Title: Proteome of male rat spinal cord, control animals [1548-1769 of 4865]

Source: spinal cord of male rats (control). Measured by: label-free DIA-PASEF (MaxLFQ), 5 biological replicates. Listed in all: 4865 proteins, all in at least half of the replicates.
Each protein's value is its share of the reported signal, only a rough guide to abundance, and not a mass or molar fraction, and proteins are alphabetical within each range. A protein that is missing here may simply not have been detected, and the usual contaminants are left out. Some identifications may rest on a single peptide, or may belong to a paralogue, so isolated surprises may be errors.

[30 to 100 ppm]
Symbol	Protein id	Protein name
Abcb8	Q5RKI8	Mitochondrial potassium channel ATP-binding subunit
Acaca	P11497	Acetyl-CoA carboxylase 1
Acot2	O55171	Acyl-coenzyme A thioesterase 2, mitochondrial
Adgrl1	O88917	Adhesion G protein-coupled receptor L1
Adissp	Q4KM45	Adipose-secreted signaling protein
Adprh	Q02589	ADP-ribosylhydrolase ARH1
Agfg1	Q4KLH5	Arf-GAP domain and FG repeat-containing protein 1
Aip	Q5FWY5	AH receptor-interacting protein
Alad	P06214	Delta-aminolevulinic acid dehydratase
Ampd1/Ampd3	P10759	AMP deaminase 1
Anp32b	Q9EST6	Acidic leucine-rich nuclear phosphoprotein 32 family member B
Ap3m2	P53678	AP-3 complex subunit mu-2
Apba1	O35430	Amyloid-beta A4 precursor protein-binding family A member 1
Apc	P70478	Adenomatous polyposis coli protein
Apeh	P13676	Acylamino-acid-releasing enzyme
Apmap	Q7TP48	Adipocyte plasma membrane-associated protein
Appl2	B4F779	DCC-interacting protein 13-beta
Arhgap44	F1LQX4	Rho GTPase-activating protein 44
Armc10	B1WBW4	Armadillo repeat-containing protein 10
Bag6	Q6MG49	Large proline-rich protein BAG6
Bcat2	O35854	Branched-chain-amino-acid aminotransferase, mitochondrial
Bles03	Q566Q8	UPF0696 protein C11orf68 homolog
Brsk1	B2DD29	Serine/threonine-protein kinase BRSK1
Cacnb1/Cacnb2/Cacnb4	P54283	Voltage-dependent L-type calcium channel subunit beta-1
Camk1	Q63450	Calcium/calmodulin-dependent protein kinase type 1
Cav1	P41350	Caveolin-1
Ccdc47	Q5U2X6	PAT complex subunit CCDC47
Cd38	Q64244	ADP-ribosyl cyclase/cyclic ADP-ribose hydrolase 1
Cdc42ep1	A1A5P0	Cdc42 effector protein 1
Cdc42se2	A1L1K4	CDC42 small effector protein 2
Cdk16/Cdk17/Cdk18	Q63686	Cyclin-dependent kinase 16
Cdk18	O35832	Cyclin-dependent kinase 18
Cdk20/Cilk1/Fgfr1/…	Q4KM34	Cyclin-dependent kinase 20
Cmbl	Q7TP52	Carboxymethylenebutenolidase homolog
Col1a1	P02454	Collagen alpha-1(I) chain
Coq9	Q68FT1	Ubiquinone biosynthesis protein COQ9, mitochondrial
Coro7	O35828	Coronin-7
Cp	P13635	Ceruloplasmin
Cpne1	D4A1R8	Copine-1
Cpt2	P18886	Carnitine O-palmitoyltransferase 2, mitochondrial
Csk	P32577	Tyrosine-protein kinase CSK
Csnk1d	Q06486	Casein kinase I isoform delta
Cyb5b	P04166	Cytochrome b5 type B
Dad1	P61805	Dolichyl-diphosphooligosaccharide--protein glycosyltransferase subunit DAD1
Dao	O35078	D-amino-acid oxidase
Dhrs7b	Q5RJY4	Dehydrogenase/reductase SDR family member 7B
Dock9	Q63603	Dedicator of cytokinesis protein 9
Dpy19l1	D4AD75	Protein C-mannosyl-transferase DPY19L1
Dstyk	Q6XUX2	Dual serine/threonine and tyrosine protein kinase
Dzank1	D4A039	Double zinc ribbon and ankyrin repeat-containing protein 1
Emb	O88775	Embigin
Emc10	Q6AYH6	ER membrane protein complex subunit 10
Ephx1	P07687	Epoxide hydrolase 1
Erc2	Q8K3M6	ERC protein 2
Ero1a	Q8R4A1	ERO1-like protein alpha
Etf1	Q5U2Q7	Eukaryotic peptide chain release factor subunit 1
Evl	O08719	Ena/VASP-like protein
Exoc5	P97878	Exocyst complex component 5
Exoc7	O54922	Exocyst complex component 7
Exoc8	O54924	Exocyst complex component 8
Fdft1	Q02769	Squalene synthase
Fdxr	P56522	NADPH:adrenodoxin oxidoreductase, mitochondrial
Fgf12/Fgf14	P61150	Fibroblast growth factor 12
Fhl2	O35115	Four and a half LIM domains protein 2
Flnc	D3ZHA0	Filamin-C
Fxr1	Q5XI81	RNA-binding protein FXR1
Fxyd6	Q91XV6	FXYD domain-containing ion transport regulator 6
Gabbr1	Q9Z0U4	Gamma-aminobutyric acid type B receptor subunit 1
Gak	P97874	Cyclin-G-associated kinase
Galm	Q66HG4	Galactose mutarotase
Gatm	P50442	Glycine amidinotransferase, mitochondrial
Gclc	P19468	Glutamate--cysteine ligase catalytic subunit
Gclm	P48508	Glutamate--cysteine ligase regulatory subunit
Gde1	Q9JL55	Glycerophosphodiester phosphodiesterase 1
Git1	Q9Z272	ARF GTPase-activating protein GIT1
Gmps	Q4V7C6	GMP synthase [glutamine-hydrolyzing]
Golga4	Q5U4E6	Golgin subfamily A member 4
Gorasp2	Q9R064	Golgi reassembly-stacking protein 2
Gria1/Gria2/Gria3/…	P19490	Glutamate receptor 1
Grm2/Grm3	P31421	Metabotropic glutamate receptor 2
Gsr	P70619	Glutathione reductase
Gtpbp4	Q99P77	GTP-binding protein 4
Hapln2	Q9ESM2	Hyaluronan and proteoglycan link protein 2
Hcn2	Q9JKA9	Potassium/sodium hyperpolarization-activated cyclic nucleotide-gated channel 2
Hdac6	A0A8I6GM68	Protein deacetylase HDAC6
Hmgcl	P97519	Hydroxymethylglutaryl-CoA lyase, mitochondrial
Hspa13	O35162	Heat shock 70 kDa protein 13
Icam1	Q00238	Intercellular adhesion molecule 1
Igsf21	M0RAS4	Immunoglobulin superfamily member 21
Ilk	Q99J82	Scaffold protein ILK
Impdh2	E9PU28	Inosine-5'-monophosphate dehydrogenase 2
Itga1	P18614	Integrin alpha-1
Itpr2	P29995	Inositol 1,4,5-trisphosphate-gated calcium channel ITPR2
Itsn1	Q9WVE9	Intersectin-1
Jup	Q6P0K8	Junction plakoglobin
Kcnab1/Kcnab2	P63144	Voltage-gated potassium channel subunit beta-1
Lamp2	P17046	Lysosome-associated membrane glycoprotein 2
Lias	Q5XIH4	Lipoyl synthase, mitochondrial
Lnpep	P97629	Leucyl-cystinyl aminopeptidase
Lpar1	P61794	Lysophosphatidic acid receptor 1
Lrpap1	Q99068	Alpha-2-macroglobulin receptor-associated protein
Lrrc4b	P0CC10	Leucine-rich repeat-containing protein 4B
Lypla2	Q9QYL8	Acyl-protein thioesterase 2
Lztfl1	Q562C6	Leucine zipper transcription factor-like protein 1
Manf	P0C5H9	Mesencephalic astrocyte-derived neurotrophic factor
Mat2b	Q5U2R0	Methionine adenosyltransferase 2 subunit beta
Micu1	Q6P6Q9	Calcium uptake protein 1, mitochondrial
Mink1	F1LP90	Misshapen-like kinase 1
Mt-nd4	P05508	NADH-ubiquinone oxidoreductase chain 4
Myadm	Q6VBQ5	Myeloid-associated differentiation marker
Myg1	Q641W2	MYG1 exonuclease
Myo1b	Q05096	Unconventional myosin-Ib
Myo1e	Q63356	Unconventional myosin-Ie
Myo9b	Q63358	Unconventional myosin-IXb
Naa25	Q6QI44	N-alpha-acetyltransferase 25, NatB auxiliary subunit
Nampt	Q80Z29	Nicotinamide phosphoribosyltransferase
Nat8l	D3ZVU9	N-acetylaspartate synthetase
Naxe	B0BNM1	NAD(P)H-hydrate epimerase
Ncln	Q5XIA1	BOS complex subunit NCLN
Nde1/Ndel1	Q9ES39	Nuclear distribution protein nudE homolog 1
Ndufv3	Q6PCU8	NADH dehydrogenase [ubiquinone] flavoprotein 3, mitochondrial
Nedd4	Q62940	E3 ubiquitin-protein ligase NEDD4
Nfia	P09414	Nuclear factor 1 A-type
Nherf2	Q920G2	Na(+)/H(+) exchange regulatory cofactor NHE-RF2
Nit2	Q497B0	Omega-amidase NIT2
Nmt1	Q8K1Q0	Glycylpeptide N-tetradecanoyltransferase 1
Nptxr	O35764	Neuronal pentraxin receptor
Nudt5	Q6AY63	ADP-sugar pyrophosphatase
Nudt9	Q5XIG0	ADP-ribose pyrophosphatase, mitochondrial
Ocrl	D3ZGS3	Inositol polyphosphate 5-phosphatase OCRL
Oplah	P97608	5-oxoprolinase
Pde4a/Pde4d	P54748	3',5'-cyclic-AMP phosphodiesterase 4A
Pde4b	P14646	3',5'-cyclic-AMP phosphodiesterase 4B
Pdlim5	Q62920	PDZ and LIM domain protein 5
Pdyn	P06300	Proenkephalin-B
Penk	P04094	Proenkephalin-A
Pex14	Q642G4	Peroxisomal membrane protein PEX14
Pex5	Q2M2R8	Peroxisomal targeting signal 1 receptor
Pgap1	Q765A7	GPI inositol-deacylase
Phf10	Q4V7A6	PHD finger protein 10
Phkg1	P13286	Phosphorylase b kinase gamma catalytic chain, skeletal muscle/heart isoform
Plcb4	Q9QW07	1-phosphatidylinositol 4,5-bisphosphate phosphodiesterase beta-4
Pnpla2	P0C548	Patatin-like phospholipase domain-containing protein 2
Ppm1b	P35815	Protein phosphatase 1B
Ppm1e	Q80Z30	Protein phosphatase 1E
Ppm1f	Q9WVR7	Protein phosphatase 1F
Ppp1r9a	O35867	Neurabin-1
Ppp2r5b	Q80W83	Serine/threonine-protein phosphatase 2A 56 kDa regulatory subunit beta isoform
Prdx4	Q9Z0V5	Peroxiredoxin-4
Prkaa1	P54645	5'-AMP-activated protein kinase catalytic subunit alpha-1
Prkar1b	P81377	cAMP-dependent protein kinase type I-beta regulatory subunit
Prpf38b	Q6AXY7	Pre-mRNA-splicing factor 38B
Prune1	Q6AYG3	Exopolyphosphatase PRUNE1
Psme1	Q63797	Proteasome activator complex subunit 1
Psme2	Q63798	Proteasome activator complex subunit 2
Psmf1	Q5XIU5	Proteasome inhibitor PI31 subunit
Psph	Q5M819	Phosphoserine phosphatase
Ptbp1/Ptbp3	Q00438	Polypyrimidine tract-binding protein 1
Ptgds	P22057	Prostaglandin-H2 D-isomerase
Ptpn23	O88902	Tyrosine-protein phosphatase non-receptor type 23
Puf60	Q9WV25	Poly(U)-binding-splicing factor PUF60
Qprt	Q5I0M2	Nicotinate-nucleotide pyrophosphorylase [carboxylating]
Rab31	Q6GQP4	Ras-related protein Rab-31
Rab3gap1	P69735	Rab3 GTPase-activating protein catalytic subunit
Rabggta	Q08602	Geranylgeranyl transferase type-2 subunit alpha
Rabif	Q08326	Guanine nucleotide exchange factor MSS4
Rgs6/Rgs7	P49801	Regulator of G-protein signaling 6
Rmdn3	Q66H15	Regulator of microtubule dynamics protein 3
Rpap3	Q68FQ7	RNA polymerase II-associated protein 3
Rpl36a	P83883	Large ribosomal subunit protein eL42
RragB/Rraga	Q63487	Ras-related GTP-binding protein B
Safb	O88453	Scaffold attachment factor B1
Sarm1	D3ZUM2	NAD(+) hydrolase SARM1
Scgn	Q6R556	Secretagogin
Scn2b	P54900	Sodium channel regulatory subunit beta-2
Sec11a	P42667	Signal peptidase complex catalytic subunit SEC11A
Septin1/Septin4/Septin5	Q5EB96	Septin-1
Sf3a2	Q6AXT8	Splicing factor 3A subunit 2
Sh3kbp1	Q925Q9	SH3 domain-containing kinase-binding protein 1
Slc15a2	Q63424	Solute carrier family 15 member 2
Slc25a46	Q5EB62	Mitochondrial outer membrane protein SLC25A46
Slc44a2	B4F795	Choline transporter-like protein 2
Slc4a10/Slc4a8	Q80ZA5	Sodium-driven chloride bicarbonate exchanger
Slc7a10	P63116	Asc-type amino acid transporter 1
Slc8a2	P48768	Sodium/calcium exchanger 2
Slc9a1	P26431	Sodium/hydrogen exchanger 1
Slc9a6	D3ZJ86	Sodium/hydrogen exchanger 6
Snf8	Q5RK19	Vacuolar-sorting protein SNF8
Sort1	O54861	Sortilin
Src	Q9WUD9	Proto-oncogene tyrosine-protein kinase Src
Srgap2	D4A208	SLIT-ROBO Rho GTPase-activating protein 2
Ssr4	Q07984	Translocon-associated protein subunit delta
Stat3	P52631	Signal transducer and activator of transcription 3
Stk24	B0LT89	Serine/threonine-protein kinase 24
Stx4	Q08850	Syntaxin-4
Supv3l1	Q5EBA1	ATP-dependent RNA helicase SUPV3L1, mitochondrial
Synpr	P22831	Synaptoporin
Syt7	Q62747	Synaptotagmin-7
Tamm41	D3ZKT0	Phosphatidate cytidylyltransferase, mitochondrial
Tars2	Q68FW7	Threonine--tRNA ligase, mitochondrial
Tfrc	Q99376	Transferrin receptor protein 1
Timm23	O35093	Mitochondrial import inner membrane translocase subunit Tim23
Tm9sf2	Q66HG5	Transmembrane 9 superfamily member 2
Tomm20	Q62760	Mitochondrial import receptor subunit TOM20 homolog
Trim3	O70277	Tripartite motif-containing protein 3
Trio	F1M0Z1	Triple functional domain protein
Tsc22d1	P62501	TSC22 domain family protein 1
Tsg101	Q6IRE4	Tumor susceptibility gene 101 protein
Ube4a	Q6P7A2	Ubiquitin conjugation factor E4 A
Ublcp1	Q5FWT7	Ubiquitin-like domain-containing CTD phosphatase 1
Ubqln1	Q9JJP9	Ubiquilin-1
Uqcrh	Q5M9I5	Cytochrome b-c1 complex subunit 6, mitochondrial
Usp7	Q4VSI4	Ubiquitin carboxyl-terminal hydrolase 7
Vcpip1	Q8CF97	Deubiquitinating protein VCPIP1
Vps25	P0C0A1	Vacuolar protein-sorting-associated protein 25
Vps33b	Q63616	Vacuolar protein sorting-associated protein 33B
Vwa5a	Q75WE7	von Willebrand factor A domain-containing protein 5A
Wasf1	Q5BJU7	Actin-binding protein WASF1
Wdr18	Q499N3	WD repeat-containing protein 18
Xpo1	Q80U96	Exportin-1
Ybx3	Q62764	Y-box-binding protein 3
Zwint	Q8VIL3	Outer kinetochore KNL1 complex subunit ZWINT